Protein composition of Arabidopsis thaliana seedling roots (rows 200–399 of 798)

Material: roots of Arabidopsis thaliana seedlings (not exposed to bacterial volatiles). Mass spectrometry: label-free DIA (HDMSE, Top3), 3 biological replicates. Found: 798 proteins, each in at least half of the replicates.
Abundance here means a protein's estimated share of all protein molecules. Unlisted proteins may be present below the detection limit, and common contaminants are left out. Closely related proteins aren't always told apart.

symbol,description,abundance (%)
GPX6,"Probable phospholipid hydroperoxide glutathione peroxidase 6, mitochondrial",0.14
PLP1,Patatin-like protein 1,0.14
PAB2,Proteasome subunit alpha type-2-B,0.14
GLYR1,Glyoxylate/succinic semialdehyde reductase 1,0.14
PAC1,Proteasome subunit alpha type-4-A,0.14
At1g09740,Adenine nucleotide alpha hydrolases-like superfamily protein,0.14
GRF5,14-3-3-like protein GF14 upsilon,0.14
AGP31,Non-classical arabinogalactan protein 31,0.14
PER57,Peroxidase 57,0.14
RPN10,26S proteasome non-ATPase regulatory subunit 4 homolog,0.14
At2g21160,Translocon-associated protein subunit alpha,0.14
SOUL-1,SOUL heme-binding family protein,0.14
RPS12C,Small ribosomal subunit protein eS12y,0.14
GLP1,Germin-like protein subfamily T member 1,0.14
OPR1,12-oxophytodienoate reductase 1,0.14
OASC,"Cysteine synthase, mitochondrial",0.14
ENO1,"Enolase 1, chloroplastic",0.14
SFGH,S-formylglutathione hydrolase,0.13
CHI-B,Basic endochitinase B,0.13
GRF4,14-3-3-like protein GF14 phi,0.13
RABD2C,Ras-related protein RABD2c,0.13
At1g24360,"3-oxoacyl-[acyl-carrier-protein] reductase, chloroplastic",0.13
GLY3,"Persulfide dioxygenase ETHE1 homolog, mitochondrial",0.13
AtTKL1,Transketolase,0.13
At1g30230,Elongation factor 1-delta 1,0.13
At5g13450,"ATP synthase subunit O, mitochondrial",0.13
PER23,Peroxidase 23,0.13
GSTU13,Glutathione S-transferase U13,0.13
HINT1,Adenylylsulfatase HINT1,0.13
PER39,Peroxidase 39,0.13
PMDH1,"Malate dehydrogenase 1, peroxisomal",0.13
PHB3,"Prohibitin-3, mitochondrial",0.13
At2g15220,At2g15220/F15A23.4,0.13
ASP3,"Aspartate aminotransferase 3, chloroplastic",0.13
OASB,"Cysteine synthase, chloroplastic/chromoplastic",0.13
ASP5,Aspartate aminotransferase,0.13
SBP1,Selenium-binding protein 1,0.13
VHA-d1,V-type proton ATPase subunit d1,0.13
ACO3,"Aconitate hydratase 3, mitochondrial",0.13
GAMMACA2,"Gamma carbonic anhydrase 2, mitochondrial",0.13
At2g32520,Alpha/beta-Hydrolases superfamily protein,0.13
ACX4,"Acyl-coenzyme A oxidase 4, peroxisomal",0.12
At5g19860,At5g19860,0.12
HSP60-2,Heat shock protein 60-2,0.12
RPP2A,Large ribosomal subunit protein P2z,0.12
PGK1,"Phosphoglycerate kinase 1, chloroplastic",0.12
TOM40-1,Mitochondrial import receptor subunit TOM40-1,0.12
RABD2B,Ras-related protein RABD2b,0.12
RD2,Adenine nucleotide alpha hydrolases-like superfamily protein,0.12
PBE1,Proteasome subunit beta type-5-A,0.12
ARLA1C,ADP-ribosylation factor-like A1C,0.12
CCT8,T-complex protein 1 subunit theta,0.12
At1g78830,EP1-like glycoprotein 2,0.12
SSU1,3-isopropylmalate dehydratase small subunit 1,0.12
CSP4,Cold shock domain-containing protein 4,0.12
SPDSYN1,Spermidine synthase 1,0.12
GLX1,Lactoylglutathione lyase GLX1,0.12
PGD3,"6-phosphogluconate dehydrogenase, decarboxylating 3, chloroplastic",0.12
PER69,Peroxidase 69,0.12
PGI1,"Glucose-6-phosphate isomerase 1, chloroplastic",0.12
ADK2,Adenosine kinase 2,0.12
At3g22850,Aluminum induced protein with YGL and LRDR motifs,0.12
IVD,"Isovaleryl-CoA dehydrogenase, mitochondrial",0.11
IGMT5,Indole glucosinolate O-methyltransferase 5,0.11
ROSY1,MD-2-related lipid-recognition protein ROSY1,0.11
CSY4,"Citrate synthase 4, mitochondrial",0.11
SSL12,Protein STRICTOSIDINE SYNTHASE-LIKE 12,0.11
TUBB4,Tubulin beta-4 chain,0.11
ALAAT1,"Alanine aminotransferase 1, mitochondrial",0.11
GLN2,"Glutamine synthetase, chloroplastic/mitochondrial",0.11
ALDH2B4,"Aldehyde dehydrogenase family 2 member B4, mitochondrial",0.11
T8B10_110,At3g60450,0.11
CHI1,Chalcone--flavanone isomerase 1,0.11
PGIP1,Polygalacturonase inhibitor 1,0.11
At1g78860,EP1-like glycoprotein 4,0.11
At2g30930,Expressed protein,0.11
MTHFR1,Methylenetetrahydrofolate reductase (NADH) 1,0.11
At1g08880,Probable histone H2AXa,0.11
POP2,"Gamma-aminobutyrate transaminase POP2, mitochondrial",0.11
GAPCP2,"Glyceraldehyde-3-phosphate dehydrogenase GAPCP2, chloroplastic",0.11
AIR12,Auxin-induced in root cultures protein 12,0.11
DAP,"LL-diaminopimelate aminotransferase, chloroplastic",0.11
SDH5,"Succinate dehydrogenase subunit 5, mitochondrial",0.11
NSP4,Thiohydroximate-O-sulfate sulfur/sulfate-lyase (nitrile-forming) NSP4,0.11
IDH1,"Isocitrate dehydrogenase [NAD] regulatory subunit 1, mitochondrial",0.11
HSP70-9,"Heat shock 70 kDa protein 9, mitochondrial",0.11
ATX1,Copper transport protein ATX1,0.11
CYTB5-D,Cytochrome B5 isoform D,0.11
IGMT1,Indole glucosinolate O-methyltransferase 1,0.11
FBA6,"Fructose-bisphosphate aldolase 6, cytosolic",0.1
RABG3F,Ras-related protein RABG3f,0.1
At2g20360,"NADH dehydrogenase [ubiquinone] 1 alpha subcomplex subunit 9, mitochondrial",0.1
PFP-BETA1,Pyrophosphate--fructose 6-phosphate 1-phosphotransferase subunit beta 1,0.1
SEC31B,Transducin family protein / WD-40 repeat family protein,0.1
SAR1A,Small COPII coat GTPase SAR1A,0.1
AMC4,Metacaspase-4,0.1
CML13,Probable calcium-binding protein CML13,0.1
CPN60A1,"Chaperonin 60 subunit alpha 1, chloroplastic",0.1
GAMMACAL1,"Gamma carbonic anhydrase-like 1, mitochondrial",0.1
ChiC,Class V chitinase,0.1
At1g02335,Germin-like protein subfamily 2 member 2,0.1
At5g13980,Probable alpha-mannosidase At5g13980,0.1
IDH5,"Isocitrate dehydrogenase [NAD] catalytic subunit 5, mitochondrial",0.1
HEL,Hevein-like preproprotein,0.099
ALEU,Thiol protease aleurain,0.099
TSA1,"Tryptophan synthase alpha chain, chloroplastic",0.099
PCNA2,Proliferating cell nuclear antigen 2,0.099
ALDH6B2,Aldehyde dehydrogenase 6B2,0.098
MSBP2,Membrane steroid-binding protein 2,0.098
SDRA,Short-chain dehydrogenase/reductase SDRA,0.098
PBC1,Proteasome subunit beta type-3-A,0.097
MSD1,"Superoxide dismutase [Mn] 1, mitochondrial",0.097
CAM1,Calmodulin-1,0.095
STR1,"Thiosulfate/3-mercaptopyruvate sulfurtransferase 1, mitochondrial",0.095
CML27,Probable calcium-binding protein CML27,0.095
ACO1,Aconitate hydratase 1,0.094
MPPbeta,"Probable mitochondrial-processing peptidase subunit beta, mitochondrial",0.094
PDIL1-2,Protein disulfide isomerase-like 1-2,0.093
PAF2,Proteasome subunit alpha type-1-B,0.092
ACT1,Actin-1,0.092
MSJ1.9,2-nitropropane dioxygenase-like protein,0.09
ACT4,Actin-4,0.09
AGT1,Serine--glyoxylate aminotransferase,0.09
BTR1,Protein BTR1,0.09
PER45,Peroxidase 45,0.089
UGD2,UDP-glucose 6-dehydrogenase 2,0.089
NIT1,Nitrilase 1,0.089
EMB1467,AT5G37510 protein,0.089
PURA,"Adenylosuccinate synthetase, chloroplastic",0.089
CATHB3,Cathepsin B-like protease 3,0.088
PAA2,Proteasome subunit alpha type-6-B,0.088
SDH,Sorbitol dehydrogenase,0.088
TRX5,Thioredoxin H5,0.088
RPN12A,26S proteasome non-ATPase regulatory subunit 8 homolog A,0.088
JAL22,Jacalin-related lectin 22,0.087
TUBB5,Tubulin beta-5 chain,0.087
DOX1,Alpha-dioxygenase 1,0.087
At1g14810,"Aspartate-semialdehyde dehydrogenase, putative",0.087
FD3,"Ferredoxin-3, chloroplastic",0.086
FSD1,Superoxide dismutase,0.086
NTF2A,Nuclear transport factor 2A,0.086
GSDA,Guanosine deaminase,0.086
IIL1,"3-isopropylmalate dehydratase large subunit, chloroplastic",0.085
PAD1,Proteasome subunit alpha type,0.085
PBD2,Proteasome subunit beta type-2-B,0.085
PGD2,"6-phosphogluconate dehydrogenase, decarboxylating 2",0.084
UBC10,Ubiquitin-conjugating enzyme E2 10,0.084
RAD23D,Ubiquitin receptor RAD23d,0.084
At3g28715,V-type proton ATPase subunit,0.084
PMM,Phosphomannomutase,0.084
ADF3,Actin-depolymerizing factor 3,0.084
RPS27D,Small ribosomal subunit protein eS27w,0.084
ELF5A-2,Eukaryotic translation initiation factor 5A-2,0.083
KAS1,"3-oxoacyl-[acyl-carrier-protein] synthase I, chloroplastic",0.083
IGMT4,Indole glucosinolate O-methyltransferase 4,0.082
CSD1,Superoxide dismutase [Cu-Zn] 1,0.081
TUBB7,Tubulin beta-7 chain,0.081
COX2,Cytochrome c oxidase subunit 2,0.081
AQI,N-acyl-aliphatic-L-amino acid amidohydrolase,0.081
RACK1B,Small ribosomal subunit protein RACK1y,0.08
NHO1,Actin-like ATPase superfamily protein,0.08
PIP2-1,Aquaporin PIP2-1,0.08
At5g48480,Uncharacterized protein At5g48480,0.08
AXS1,UDP-D-apiose/UDP-D-xylose synthase 1,0.08
CAD5,Cinnamyl alcohol dehydrogenase 5,0.08
RPS5B,Small ribosomal subunit protein uS7y,0.08
SDR4,Short-chain dehydrogenase reductase 4,0.08
ACX1,Peroxisomal acyl-coenzyme A oxidase 1,0.079
TUBB9,Tubulin beta-9 chain,0.079
GSTF7,Glutathione S-transferase F7,0.079
PLP2,Patatin-like protein 2,0.078
GRXC2,Glutaredoxin-C2,0.078
CCT7,T-complex protein 1 subunit eta,0.077
CYCLASE1,Cyclase-like protein 1,0.077
AOC4,"Allene oxide cyclase 4, chloroplastic",0.077
AOC3,"Allene oxide cyclase 3, chloroplastic",0.076
FACT,Fatty alcohol:caffeoyl-CoA acyltransferase,0.076
EMB3003,"Dihydrolipoyllysine-residue acetyltransferase component 5 of pyruvate dehydrogenase complex, chloroplastic",0.075
PBP2,PYK10-binding protein 2,0.075
PIP2-7,Aquaporin PIP2-7,0.074
F22O6_120,At3g52500,0.074
PBD1,Proteasome subunit beta type-2-A,0.074
At4g21580,"Oxidoreductase, zinc-binding dehydrogenase family protein",0.074
At3g61260,Uncharacterized protein At3g61260,0.073
NIT3,Nitrilase 3,0.073
At2g36580,Pyruvate kinase,0.073
PER30,Peroxidase 30,0.073
SAL1,"3'(2'),5'-bisphosphate nucleotidase 1",0.073
At5g47030,"ATP synthase subunit delta', mitochondrial",0.072
VHA-F,V-type proton ATPase subunit F,0.072
ACR12,ACT domain-containing protein ACR12,0.072
F6'H1,Feruloyl CoA ortho-hydroxylase 1,0.072
MS3,"5-methyltetrahydropteroyltriglutamate--homocysteine methyltransferase 3, chloroplastic",0.072
SKP1A,SKP1-like protein 1A,0.072
MLP34,MLP-like protein 34,0.072
FLA1,Fasciclin-like arabinogalactan protein 1,0.072
At4g34450,Coatomer subunit gamma,0.071
RPI3,"Probable ribose-5-phosphate isomerase 3, chloroplastic",0.071
At4g28440,Uncharacterized protein At4g28440,0.071
GLL23,Inactive GDSL esterase/lipase-like protein 23,0.071